Title: At3g17770 (At3g17770) in Arabidopsis thaliana

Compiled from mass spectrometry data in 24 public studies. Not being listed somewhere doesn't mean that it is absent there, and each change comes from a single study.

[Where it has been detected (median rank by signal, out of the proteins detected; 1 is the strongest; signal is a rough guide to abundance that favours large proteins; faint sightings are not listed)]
• seed	#690 of 7800 (1 study)
• mature pollen	#1300 of 3700 (1 study)
• dry seed	#1300 of 2800 (1 study)
• root	#2200 of 6200 (4 studies, 1800 to 3700)
• leaf	#1600 of 3200 (2 studies, 1500 to 1700)
• seedling	#2200 of 5400 (8 studies, middle half 1900 to 2400)
• whole plant	#2300 of 4900 (3 studies, 2300 to 3500)
• leaf epidermis (Arabidopsis thaliana with Fusarium graminearum)	#2100 of 3600 (1 study)
• cultured cells	#2700 of 5100 (2 studies, 980 to 4500)
• shoot	#3100 of 4800 (2 studies, 2300 to 3900)

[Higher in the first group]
• Cvi-0 vs Col-0, imbibed seeds, polysomal fraction, in seeds of Arabidopsis thaliana accession Cvi-0 vs seeds of Arabidopsis thaliana accession Col-0: 2.4× (n=3)
• 150 mM NaCl for 2 days vs untreated, in Col-0, in seedlings of Arabidopsis thaliana Col-0: 1.7× (n=3)
• carbon starvation vs control with carbon, in atg5 knockout, in Arabidopsis thaliana plants: 1.8× (n=4)
• nitrogen starvation vs control with nitrogen, in atg5 knockout, in Arabidopsis thaliana plants: 1.6× (n=4)
• carbon starvation vs control with carbon, in atg7 knockout, in Arabidopsis thaliana plants: 1.7× (n=4)
• carbon starvation vs control with carbon, in atg8 nine-gene mutant, in Arabidopsis thaliana plants: 1.8× (n=4)

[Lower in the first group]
• 72 h white light vs 0 h (etiolated), in whole seedlings of Arabidopsis thaliana Col-0 grown 3 days in the dark: 1.7× (n=3)
• nitrogen starvation vs control with nitrogen, in Arabidopsis thaliana Col-0 plants: 1.9× (n=4)
• nitrogen starvation vs control with nitrogen, in atg8 nine-gene mutant, in Arabidopsis thaliana plants: 1.8× (n=4)